Title: CLU, Clusterin, Equus caballus [Q29482]

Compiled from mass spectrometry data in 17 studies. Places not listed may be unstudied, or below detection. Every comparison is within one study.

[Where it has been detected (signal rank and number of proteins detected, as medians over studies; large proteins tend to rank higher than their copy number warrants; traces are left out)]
* superficial digital flexor tendon — no. 27 of 4600 (1 study)
* deep digital flexor tendon — no. 28 of 3900 (1 study)
* articular cartilage — no. 25 of 3000 (1 study)
* seminal plasma — no. 12 of 550 (1 study)
* synovial fluid — no. 12 of 420 (2 studies, 4 to 21)
* common digital extensor tendon — no. 85 of 3800 (1 study)
* dental pulp — no. 48 of 880 (1 study)
* uterine fluid — no. 44 of 360 (1 study)
* blood serum — no. 21 of 66 (1 study)
* blood plasma — no. 43 of 110 (2 studies, 33 to 53)
* peritoneal fluid — no. 58 of 100 (1 study)
* endometrium — no. 470 of 2000 (1 study)
* right ventricle — no. 720 of 4600 (1 study)
* myofibroblasts — no. 680 of 3200 (1 study)
* right atrium — no. 960 of 3900 (2 studies, 580 to 1300)
* left atrium — no. 920 of 3100 (3 studies, 760 to 1200)
* left ventricle — no. 1200 of 3600 (2 studies, 950 to 1500)

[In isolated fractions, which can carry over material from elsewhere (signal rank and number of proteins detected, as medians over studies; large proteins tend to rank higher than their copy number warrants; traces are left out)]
* synovial fluid, depleted of abundant proteins — no. 5 of 280 (1 study)
* uterine fluid, extracellular vesicles — no. 10 of 950 (1 study)
* co-culture, culture medium — no. 21 of 600 (1 study)
* blood plasma, depleted of abundant proteins — no. 39 of 930 (1 study)
* endometrial mesenchymal stem cells, culture medium — no. 34 of 230 (1 study)
* myofibroblasts, culture medium — no. 69 of 610 (1 study)

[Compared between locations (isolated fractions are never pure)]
* deep digital flexor tendon vs common digital extensor tendon [Equus caballus]: 3.5-fold higher (n=19)
* superficial digital flexor tendon vs common digital extensor tendon [Equus caballus]: 4.3-fold higher (n=19)